== Bos taurus NifU_N domain-containing protein (LOC533308) ==

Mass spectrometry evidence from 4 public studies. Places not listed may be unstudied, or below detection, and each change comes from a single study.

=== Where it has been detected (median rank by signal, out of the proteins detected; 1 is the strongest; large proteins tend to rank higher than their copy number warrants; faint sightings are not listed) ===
myoblasts [rank 1200 of 4800 (1 study)]
arcuate nucleus [rank 1400 of 4300 (1 study)]
kidney [rank 2200 of 5200 (1 study)]

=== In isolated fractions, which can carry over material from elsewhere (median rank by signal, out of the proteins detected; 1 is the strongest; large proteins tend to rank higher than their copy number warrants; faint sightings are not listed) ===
heart, mitochondria [rank 510 of 3500 (1 study)]

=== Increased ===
primary bovine myoblast lines derived from skeletal muscle and expanded in culture; conventional differentiation medium vs undifferentiated myoblasts in myoblast medium: 1.5-fold (n=2)